**Nat8f4 (N-acetyltransferase 8 (GCN5-related) family member 4) in Mus musculus**

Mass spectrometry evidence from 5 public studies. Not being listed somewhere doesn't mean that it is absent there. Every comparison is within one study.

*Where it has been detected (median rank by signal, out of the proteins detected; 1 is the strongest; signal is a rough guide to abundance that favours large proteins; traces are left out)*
- small intestine epithelium — no. 2000 of 4900 (1 study)
- intestine — no. 2700 of 8000 (1 study)
- astrocytes — no. 4300 of 6100 (1 study)
- testis — no. 5200 of 8600 (1 study)

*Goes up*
- Lrrc58 siRNA A vs scramble siRNA [primary hepatocytes isolated from mouse liver, cultured]: 1.6-fold (n=5)
- Lrrc58 siRNA B vs scramble siRNA [primary hepatocytes isolated from mouse liver, cultured]: 1.4-fold (n=5)